# Proteome of peripheral blood white cells from human acute myeloid leukemia patients (rows 1–270 of 4060)

White blood cells were isolated by density-gradient centrifugation from the peripheral blood of patients with acute myeloid leukemia (AML) whose disease was classed as FLT3-positive, then lysed whole in urea. In AML, immature leukemic blasts expand and often spill into the blood. FLT3 is a receptor tyrosine kinase whose activation drives proliferation of these blasts and makes it a target for kinase inhibitors. This lysate proteome served as the background for a phosphotyrosine-focused analysis of active kinases.

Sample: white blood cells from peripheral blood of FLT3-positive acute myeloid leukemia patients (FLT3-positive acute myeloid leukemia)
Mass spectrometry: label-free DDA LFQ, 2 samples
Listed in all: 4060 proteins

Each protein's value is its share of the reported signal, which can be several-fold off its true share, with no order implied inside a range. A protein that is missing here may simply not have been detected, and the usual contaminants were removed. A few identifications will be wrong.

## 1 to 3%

| symbol | protein |
| --- | --- |
| ACTB | Actin, cytoplasmic 1 |
| AHNAK | Neuroblast differentiation-associated protein AHNAK |
| ENO1 | Alpha-enolase |
| H2AC7/H2AC14/H2AC12/… | Histone H2A type 1-D |
| H4C1 | Histone H4 |
| MPO | Myeloperoxidase |
| VIM | Vimentin |

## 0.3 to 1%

| gene name | name |
| --- | --- |
| ACTN4 | Alpha-actinin-4 |
| ALDOA | Fructose-bisphosphate aldolase A |
| ANXA1 | Annexin A1 |
| ATP5F1A | ATP synthase F(1) complex subunit alpha, mitochondrial |
| ATP5F1B | ATP synthase F(1) complex subunit beta, mitochondrial |
| CALR | Calreticulin |
| CAT | Catalase |
| CFL1 | Cofilin-1 |
| EEF1A1/EEF1A1P5/EEF1A2 | Elongation factor 1-alpha 1 |
| FLNA | Filamin A |
| GAPDH | Glyceraldehyde-3-phosphate dehydrogenase |
| GSTP1 | Glutathione S-transferase P |
| H1-4 | Histone H1.4 |
| H1-5 | Histone H1.5 |
| H2BC14/H2BC15/H2BC9/… | Histone H2B type 1-M |
| HMGB1 | High mobility group protein B1 |
| HMGB2 | High mobility group protein B2 |
| HNRNPA2B1 | Heterogeneous nuclear ribonucleoproteins A2/B1 |
| HNRNPK | Heterogeneous nuclear ribonucleoprotein K |
| HNRNPU | Heterogeneous nuclear ribonucleoprotein U |
| HSP90AA1 | Heat shock protein HSP 90-alpha |
| HSP90AB1 | Heat shock protein HSP 90-beta |
| HSPA1B/HSPA1A | Heat shock 70 kDa protein 1B |
| HSPA5 | Endoplasmic reticulum chaperone BiP |
| HSPA8 | Heat shock cognate 71 kDa protein |
| HSPD1 | 60 kDa heat shock protein, mitochondrial |
| IDH2 | Isocitrate dehydrogenase [NADP], mitochondrial |
| LCP1 | Plastin-2 |
| LDHA | L-lactate dehydrogenase A chain |
| LMNA | Prelamin-A/C |
| LMNB1 | Lamin-B1 |
| MSN | Moesin |
| MYH9 | Myosin-9 |
| NCL | Nucleolin |
| PARP1 | Poly [ADP-ribose] polymerase 1 |
| PDIA3 | Protein disulfide-isomerase A3 |
| PFN1 | Profilin-1 |
| PGK1 | Phosphoglycerate kinase 1 |
| PKM | Pyruvate kinase PKM |
| PPIA | Peptidyl-prolyl cis-trans isomerase A |
| PRDX1 | Peroxiredoxin-1 |
| PRKDC | DNA-dependent protein kinase catalytic subunit |
| SERPINB1 | Leukocyte elastase inhibitor |
| TAGLN2 | Transgelin-2 |
| TALDO1 | Transaldolase |
| TKT | Transketolase |
| TLN1 | Talin-1 |
| TMSB4X | Thymosin beta-4 |
| TPI1 | Triosephosphate isomerase |
| TPM3 | Tropomyosin alpha-3 chain |
| TUBA1B | Tubulin alpha-1B chain |
| TUBB4B/TUBB4A | Tubulin beta-4B chain |
| XRCC5 | X-ray repair cross-complementing protein 5 |
| XRCC6 | X-ray repair cross-complementing protein 6 |

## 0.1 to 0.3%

| gene | protein name |
| --- | --- |
| ACTA1/ACTC1/ACTG2/… | Actin, alpha skeletal muscle |
| ACTR2 | Actin-related protein 2 |
| ACTR3 | Actin-related protein 3 |
| ADA | Adenosine deaminase |
| AK2 | Adenylate kinase 2, mitochondrial |
| ANP32A | Acidic leucine-rich nuclear phosphoprotein 32 family member A |
| ANXA2/ANXA2P2 | Annexin A2 |
| ANXA6 | Annexin A6 |
| APEX1 | DNA repair nuclease/redox regulator APEX1 |
| ARHGDIB | Rho GDP-dissociation inhibitor 2 |
| ARPC1B | Actin-related protein 2/3 complex subunit 1B |
| CALM1 | Calmodulin |
| CANX | Calnexin |
| CAP1 | Adenylyl cyclase-associated protein 1 |
| CAPZA1 | F-actin-capping protein subunit alpha-1 |
| CAPZB | F-actin-capping protein subunit beta |
| CCT2 | T-complex protein 1 subunit beta |
| CCT3 | T-complex protein 1 subunit gamma |
| CCT8 | T-complex protein 1 subunit theta |
| CLIC1 | Chloride intracellular channel protein 1 |
| CLTC | Clathrin heavy chain 1 |
| CTSD | Cathepsin D |
| DDX17 | Probable ATP-dependent RNA helicase DDX17 |
| DDX39B | Spliceosome RNA helicase DDX39B |
| DHX9 | ATP-dependent RNA helicase A |
| DYNC1H1 | Cytoplasmic dynein 1 heavy chain 1 |
| EIF4A1 | Eukaryotic initiation factor 4A-I |
| FABP5 | Fatty acid-binding protein 5 |
| FBL | rRNA 2'-O-methyltransferase fibrillarin |
| FKBP5 | Peptidyl-prolyl cis-trans isomerase FKBP5 |
| FUBP1 | Far upstream element-binding protein 1 |
| GANAB | Neutral alpha-glucosidase AB |
| GDI2 | Rab GDP dissociation inhibitor beta |
| GLUD1/GLUD2 | Glutamate dehydrogenase 1, mitochondrial |
| GOT2 | Aspartate aminotransferase, mitochondrial |
| GPI | Glucose-6-phosphate isomerase |
| GPX1 | Glutathione peroxidase 1 |
| H1-2 | Histone H1.2 |
| H2AC25/H2AC4/H2AC6 | Histone H2A type 3 |
| H2BC21/H2BC3/H2BC17/… | Histone H2B type 2-E |
| H3-7 | Histone H3-7 |
| H3C1/H3-4/H3-5 | Histone H3.1 |
| HADHA | Trifunctional enzyme subunit alpha, mitochondrial |
| HBA1 | Hemoglobin subunit alpha |
| HBB | Hemoglobin subunit beta |
| HINT1 | Adenosine 5'-monophosphoramidase HINT1 |
| HLA-A | HLA class I histocompatibility antigen, A alpha chain |
| HNRNPA1/HNRNPA1L2 | Heterogeneous nuclear ribonucleoprotein A1 |
| HNRNPA3 | Heterogeneous nuclear ribonucleoprotein A3 |
| HNRNPC | Heterogeneous nuclear ribonucleoproteins C1/C2 |
| HNRNPD | Heterogeneous nuclear ribonucleoprotein D0 |
| HNRNPH1 | Heterogeneous nuclear ribonucleoprotein H |
| HNRNPL | Heterogeneous nuclear ribonucleoprotein L |
| HNRNPM | Heterogeneous nuclear ribonucleoprotein M |
| HNRNPR | Heterogeneous nuclear ribonucleoprotein R |
| HNRNPUL1 | Heterogeneous nuclear ribonucleoprotein U-like protein 1 |
| HNRNPUL2 | Heterogeneous nuclear ribonucleoprotein U-like protein 2 |
| HSP90B1 | Endoplasmin |
| HSPA9 | Stress-70 protein, mitochondrial |
| ILF2 | Interleukin enhancer-binding factor 2 |
| ILF3 | Interleukin enhancer-binding factor 3 |
| KHSRP | Far upstream element-binding protein 2 |
| LDHB | L-lactate dehydrogenase B chain |
| LGALS1 | Galectin-1 |
| MACROH2A1 | Core histone macro-H2A.1 |
| MATR3 | Matrin-3 |
| MDH2 | Malate dehydrogenase, mitochondrial |
| MIF | Macrophage migration inhibitory factor |
| MYL6 | Myosin light polypeptide 6 |
| NME2 | Nucleoside diphosphate kinase B |
| NONO | Non-POU domain-containing octamer-binding protein |
| NOP56 | Nucleolar protein 56 |
| NOP58 | Nucleolar protein 58 |
| NPM1 | Nucleophosmin |
| NUMA1 | Nuclear mitotic apparatus protein 1 |
| P4HB | Protein disulfide-isomerase |
| PA2G4 | Proliferation-associated protein 2G4 |
| PARK7 | Parkinson disease protein 7 |
| PCBP1 | Poly(rC)-binding protein 1 |
| PDIA6 | Protein disulfide-isomerase A6 |
| PEBP1 | Phosphatidylethanolamine-binding protein 1 |
| PGAM1 | Phosphoglycerate mutase 1 |
| PGD | 6-phosphogluconate dehydrogenase, decarboxylating |
| PNP | Purine nucleoside phosphorylase |
| PPA1 | Inorganic pyrophosphatase |
| PPA2 | Inorganic pyrophosphatase 2, mitochondrial |
| PPIB | Peptidyl-prolyl cis-trans isomerase B |
| PRDX3 | Thioredoxin-dependent peroxide reductase, mitochondrial |
| PRDX6 | Peroxiredoxin-6 |
| PRPF19 | Pre-mRNA-processing factor 19 |
| PSME1 | Proteasome activator complex subunit 1 |
| PTBP1 | Polypyrimidine tract-binding protein 1 |
| RAC2 | Ras-related C3 botulinum toxin substrate 2 |
| RACK1 | Small ribosomal subunit protein RACK1 |
| RAN | GTP-binding nuclear protein Ran |
| RBMX | RNA-binding motif protein, X chromosome |
| RCC2 | Protein RCC2 |
| RPL4 | Large ribosomal subunit protein uL4 |
| RPL7 | Large ribosomal subunit protein uL30 |
| RPLP2 | Large ribosomal subunit protein P2 |
| RPN1 | Dolichyl-diphosphooligosaccharide--protein glycosyltransferase subunit 1 |
| RPS3A | Small ribosomal subunit protein eS1 |
| RPS4X/RPS4Y1/RPS4Y2 | Small ribosomal subunit protein eS4, X isoform |
| RPS6 | Small ribosomal subunit protein eS6 |
| RPSA | Small ribosomal subunit protein uS2 |
| SF3B1 | Splicing factor 3B subunit 1 |
| SFPQ | Splicing factor, proline- and glutamine-rich |
| SOD1 | Superoxide dismutase [Cu-Zn] |
| SRSF3 | Serine/arginine-rich splicing factor 3 |
| STIP1 | Stress-induced-phosphoprotein 1 |
| TCP1 | T-complex protein 1 subunit alpha |
| TMPO | Lamina-associated polypeptide 2, isoforms beta/gamma |
| TMSB10 | Thymosin beta-10 |
| TPM4 | Tropomyosin alpha-4 chain |
| TRIM28 | Transcription intermediary factor 1-beta |
| TUBB | Tubulin beta chain |
| TUFM | Elongation factor Tu, mitochondrial |
| TXN | Thioredoxin |
| UBA1 | Ubiquitin-like modifier-activating enzyme 1 |
| UQCRC2 | Cytochrome b-c1 complex subunit 2, mitochondrial |
| VDAC1 | Non-selective voltage-gated ion channel VDAC1 |
| WDR1 | WD repeat-containing protein 1 |
| YWHAE | 14-3-3 protein epsilon |
| YWHAZ | 14-3-3 protein zeta/delta |

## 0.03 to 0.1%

| gene | protein name |
| --- | --- |
| ACAA2 | 3-ketoacyl-CoA thiolase, mitochondrial |
| ACLY | ATP-citrate synthase |
| ACO2 | Aconitate hydratase, mitochondrial |
| ACTN1 | Alpha-actinin-1 |
| AHCY | Adenosylhomocysteinase |
| AKR1A1 | Aldo-keto reductase family 1 member A1 |
| ALB | Albumin |
| ALYREF | THO complex subunit 4 |
| ANP32B | Acidic leucine-rich nuclear phosphoprotein 32 family member B |
| ARF1/ARF3 | ADP-ribosylation factor 1 |
| ARHGDIA | Rho GDP-dissociation inhibitor 1 |
| ATIC | Bifunctional purine biosynthesis protein ATIC |
| CASP3 | Caspase-3 |
| CBX3 | Chromobox protein homolog 3 |
| CCT5 | T-complex protein 1 subunit epsilon |
| CTSB | Cathepsin B |
| DDB1 | DNA damage-binding protein 1 |
| DDX1 | ATP-dependent RNA helicase DDX1 |
| DHX15 | ATP-dependent RNA helicase DHX15 |
| DLD | Dihydrolipoyl dehydrogenase, mitochondrial |
| EIF5A/EIF5AL1/EIF5A2 | Eukaryotic translation initiation factor 5A-1 |
| EPRS1 | Bifunctional glutamate/proline--tRNA ligase |
| ERH | Enhancer of rudimentary homolog |
| ETFB | Electron transfer flavoprotein subunit beta |
| GSN | Gelsolin |
| GTF2I | General transcription factor II-I |
| H2AZ2/H2AZ1 | Histone H2A.V |
| HADHB | Trifunctional enzyme subunit beta, mitochondrial |
| HDGF | Hepatoma-derived growth factor |
| HNRNPAB | Heterogeneous nuclear ribonucleoprotein A/B |
| HNRNPF | Heterogeneous nuclear ribonucleoprotein F |
| HSPA4 | Heat shock 70 kDa protein 4 |
| HSPE1 | 10 kDa heat shock protein, mitochondrial |
| IDH1 | Isocitrate dehydrogenase [NADP] cytoplasmic |
| IQGAP1 | Ras GTPase-activating-like protein IQGAP1 |
| IQGAP2 | Ras GTPase-activating-like protein IQGAP2 |
| KPNB1 | Importin subunit beta-1 |
| LRPPRC | Leucine-rich PPR motif-containing protein, mitochondrial |
| MDH1 | Malate dehydrogenase, cytoplasmic |
| NHP2L1 | NHP2-like protein 1 |
| PABPC1/PABPC3 | Polyadenylate-binding protein 1 |
| PBXIP1 | Pre-B-cell leukemia transcription factor-interacting protein 1 |
| PCBP2 | Poly(rC)-binding protein 2 |
| PDIA4 | Protein disulfide-isomerase A4 |
| PGM2 | Phosphopentomutase |
| PHB1 | Prohibitin 1 |
| PHB2 | Prohibitin-2 |
| PLEC | Plectin |
| PLIN3 | Perilipin-3 |
| POP1 | Ribonucleases P/MRP protein subunit POP1 |
| PRDX5 | Peroxiredoxin-5, mitochondrial |
| PRKCSH | Glucosidase 2 subunit beta |
| PRPF8 | Pre-mRNA-processing-splicing factor 8 |
| PRSS57 | Serine protease 57 |
| PTGES3 | Prostaglandin E synthase 3 |
| PTPN6 | Tyrosine-protein phosphatase non-receptor type 6 |
| PTPRC | Receptor-type tyrosine-protein phosphatase C |
| RAD50 | DNA repair protein RAD50 |
| RNH1 | Ribonuclease inhibitor |
| RPL6 | Large ribosomal subunit protein eL6 |
| RPS12 | Small ribosomal subunit protein eS12 |
| RPS27A/UBA52/UBB/… | Ubiquitin-ribosomal protein eS31 fusion protein |
| RPS3 | Small ribosomal subunit protein uS3 |
| RTCB | RNA-splicing ligase RtcB homolog |
| S100A4 | Protein S100-A4 |
| SET | Protein SET |
| SF3B2 | Splicing factor 3B subunit 2 |
| SF3B3 | Splicing factor 3B subunit 3 |
| SLC25A6/SLC25A4 | ADP/ATP translocase 3 |
| SNRNP200 | U5 small nuclear ribonucleoprotein 200 kDa helicase |
| SPTAN1 | Spectrin alpha chain, non-erythrocytic 1 |
| SPTBN1 | Spectrin beta chain, non-erythrocytic 1 |
| SRSF1 | Serine/arginine-rich splicing factor 1 |
| SRSF7 | Serine/arginine-rich splicing factor 7 |
| SSB | Lupus La protein |
| SUB1 | Activated RNA polymerase II transcriptional coactivator p15 |
| TOP2B | DNA topoisomerase 2-beta |
| TPP1 | Tripeptidyl-peptidase 1 |
| TPR | Nucleoprotein TPR |
| TUBB8/TUBB8B | Tubulin beta-8 chain |
| TXNDC5 | Thioredoxin domain-containing protein 5 |
| UGP2 | UTP--glucose-1-phosphate uridylyltransferase |
| UQCRC1 | Cytochrome b-c1 complex subunit 1, mitochondrial |
| VDAC2 | Non-selective voltage-gated ion channel VDAC2 |
| YWHAQ | 14-3-3 protein theta |

Myeloperoxidase, the azurophil granule enzyme typical of myeloid blasts, ranks among the most abundant proteins, alongside the leukocyte elastase inhibitor SERPINB1 and the leukocyte actin-bundling protein plastin-2. Histones and nuclear matrix proteins such as lamins are prominent, as expected for whole-cell lysates of nucleated blood cells. The density-gradient fraction can also contain non-leukemic white cells, so not every protein necessarily comes from the blasts.